# Mus musculus Slitrk2 – SLIT and NTRK-like protein 2 [Q810C0]

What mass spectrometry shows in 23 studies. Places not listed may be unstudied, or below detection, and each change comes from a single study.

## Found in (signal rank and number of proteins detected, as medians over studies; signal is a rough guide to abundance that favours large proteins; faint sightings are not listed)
- dentate gyrus — #2500 of 4700 (1 study)
- cortex — #3600 of 6700 (1 study)
- cerebral cortex — #4200 of 7500 (2 studies, 4100 to 4300)
- hippocampus — #4200 of 7300 (5 studies, 2700 to 4800)
- primary neurons — #4800 of 9200 (1 study)
- brain — #4900 of 7600 (7 studies, 3600 to 5600)
- retina — #5000 of 7500 (2 studies, 4900 to 5100)
- thalamus — #5700 of 8800 (1 study)
- hippocampal neurons — #5500 of 8000 (1 study)

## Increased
- cerebrospinal fluid of 3-month-old C57BL/6J mice; pexidartinib (PLX3397) microglia depletion vs untreated control: 3.2x (n=9)

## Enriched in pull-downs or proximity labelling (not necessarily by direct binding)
- streptavidin pull-downs of biotinylated proteins from isolated cortical blood vessels of adult mice with astrocyte-specific AAV expression; astrocyte TurboID endfoot pull-down vs tdTomato control pull-down, both PBS-injected: quantified only in TurboID PBS (n=3)
- streptavidin pull-downs of biotinylated proteins from isolated cortical blood vessels of adult mice with astrocyte-specific AAV expression; astrocyte TurboID endfoot pull-down vs tdTomato control pull-down, both LPS-injected: quantified only in TurboID LPS (n=3)
- streptavidin pull-downs of biotinylated proteins from mouse cortical neurons; PSD95 turboID vs cytosolic turboID: 2.8x (n=2)
- streptavidin pull-downs of biotinylated proteins from mouse cortical neurons; PSD95 turboID vs no turboID: quantified only in PSD95 turboID (n=2)
- biotinylated proteins captured from hippocampal CA1 pyramidal neurons of mice; PSD95 intrabody-TurboID vs control TurboID, wild-type mice, 1 month: 5.6x (n=4)
- biotinylated proteins captured from hippocampal CA1 pyramidal neurons of mice; PSD95 intrabody-TurboID vs control TurboID, AppNL-G-F mice, 1 month: 3.3x (n=4)
- biotinylated proteins captured from hippocampal CA1 pyramidal neurons of mice; PSD95 intrabody-TurboID vs control TurboID, wild-type mice, 6 months: 3.7x (n=4)
- biotinylated proteins captured from hippocampal CA1 pyramidal neurons of mice; PSD95 intrabody-TurboID vs control TurboID, AppNL-G-F mice, 6 months: 4.1x (n=4); this study has 3 more such comparisons
- primary hippocampal neurons from wild-type neonatal mice cultured to DIV12, biotinylated by antibody-guided proximity labeling; anti-IgLON5 antibody-induced IgLON5 cluster proximity labeling vs control IgG labeling: 3x (n=4)
- streptavidin pull-downs from somatosensory cortex of Tlx3-Cre mice (layer 5 IT neurons); PSD-targeted TurboID vs no TurboID: quantified only in Tlx3 PSD (n=2)
- streptavidin pull-downs from somatosensory cortex of Tlx3-Cre mice (layer 5 IT neurons); PSD-targeted TurboID vs cytoplasmic TurboID: 2.6x (n=3)
- streptavidin pull-downs from somatosensory cortex of Sim1-Cre mice (layer 5 PT neurons); PSD-targeted TurboID vs no TurboID: quantified only in Sim1 PSD (n=2)